ADGRL2 (Uncharacterized protein), Cavia porcellus [A0A286XGC3]

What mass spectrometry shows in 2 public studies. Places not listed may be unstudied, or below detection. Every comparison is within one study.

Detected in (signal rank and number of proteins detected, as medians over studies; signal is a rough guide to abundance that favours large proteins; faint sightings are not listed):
• retina; rank 3100 of 6600 (1 study)
• choroid; rank 3300 of 6700 (1 study)

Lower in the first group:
• aortic constriction plus isoproterenol heart failure vs sham control, in left ventricle free wall of guinea pig hearts: 1.3x (n=4)